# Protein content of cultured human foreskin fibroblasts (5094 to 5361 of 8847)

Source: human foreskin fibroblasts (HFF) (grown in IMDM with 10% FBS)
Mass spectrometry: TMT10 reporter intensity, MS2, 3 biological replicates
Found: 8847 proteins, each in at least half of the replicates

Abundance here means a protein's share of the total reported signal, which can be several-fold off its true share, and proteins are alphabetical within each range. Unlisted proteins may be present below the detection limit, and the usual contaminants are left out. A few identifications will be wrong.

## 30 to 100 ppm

AKT1S1
AMDHD2
ANKRD26
ANP32E
AUTS2
BICD1
CA2
CAMK1
CAPN7
CCDC12
CCDC51
CDON
CEP128
CGGBP1
CHCHD4
CLSTN1
CYBRD1
DNAJB5
DNAJC17
FCHSD1
GORAB
GSDMD
ILRUN
INSYN2B
JADE3
KLHL25
L2HGDH
L3MBTL2
L3MBTL3
LCLAT1
LGALS3BP
LRP6
MPP2
MPP7
MRPL27
MTMR1
NAV3
NDUFA8
NHP2
NRP2
OGFOD3
PHKA1
PHLPP1
PIK3R2
POLI
PRC1
PRUNE1
RAD1
RAMAC/RAMACL
RGS10
SELENOO
STEEP1
TMEM119
TMEM201
TUBA1B
ZFYVE9
ZSCAN10

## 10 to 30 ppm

ABRAXAS1
ACBD7
ACOT8
ADCY9
AFF1
ALG13
ANK1
ARG2
ARHGAP22
ARMH3
ASF1A
ATG2A
ATXN3
ATXN7L3B
AURKA
BACH1
BICC1
BLOC1S4
BNIP1
BOLA2
BUD23
C18orf21
C2orf49
CACHD1
CCDC14
CCDC92
CCNL2
CDC42EP2
CDK2AP1
CDKN1C
CERS6/CERS5
CHD3
CIC
CIZ1
CKAP2
CLP1
CMTR2
CNMD
CNOT8
CNOT9
COL4A5
CORO2A
CORO2B
COX7A2L
CPQ
CXorf38
CYTH2
DCAF11
DDB2
DNAH3
DNAJC15
DNPH1
DYNLRB1
EI24
EIF1AD
EOGT
ERG28
ERICH1
EXOC6
EXTL3
F8A1
FADD
FAM171A1
FAM20B
FGFR1
FNTA
FRA10AC1
FUCA2
GABPB1
GDAP2
GFER
GFM2
GGT1/GGT3P/GGT2P
GHDC
GINS2
GINS3
GMIP
GNPTAB
GPS2
GREB1L
HAUS4
HSPA12A
HSPA6/HSPA7
IFT122
IL6ST
INPP5K
INTS14
IRF9
ITGB1BP1
KAT7
KBTBD4
KDELR1/KDELR2
L1RE1
LEFTY2
LMAN2L
LRCH3
LYRM2
MACIR
MAX
MBNL2
MELK
METTL15
METTL5
MIS18A
MKKS
MMP15
MRPL16
MRPL53
MRPL54
MTG1
MTIF3
MTRR
NAA30
NAT1
NAXD
NDUFA7
NDUFS5
NEK6
NFAT5
NME4
NOL7
NOVA2
OPLAH
ORC1
OTULIN
PAFAH2
PALM
PAPOLG
PCBD2
PCBP3
PDCD2
PDE1C
PEF1
PEX1
PHACTR2
PHKA2
PIKFYVE
PLEKHG3
POLR2M
POMK
POP7
PPP2CB
PSMG4
PTGES
PTX3
PUDP
PXYLP1
R3HCC1
R3HDM1
RAB24
RAB3IL1
RAD51AP1
RAP1GAP2
RBMS3
RBMX2
RCOR2
RFX5
RGN
RNASEH2B
RPLP1
RPP14
SAMD1
SAP30
SCLT1
SERF2
SERPINB7
SLC30A9
SLC35A1
SLC35A4
SLC39A6
SMN1
SMYD3
SNCG
SORBS1
SOX15
SPOUT1
STAG1
STX16
STXBP6
TARBP2
TBCEL
TMEM106B
TMEM131
TMEM41B
TMEM65
TNRC18
TRANK1
TRAPPC10
TRAPPC2L
TRIM3
TRMU
TTC28
UBN1
UBN2
USP33
UTF1
UTP23
VKORC1
VRK3
WARS2
WASHC2C
XYLB
YIF1A
ZDHHC3
ZFPL1
ZNF148
ZNF22
ZNF512B
ZNF516
ZNF644
ZNF93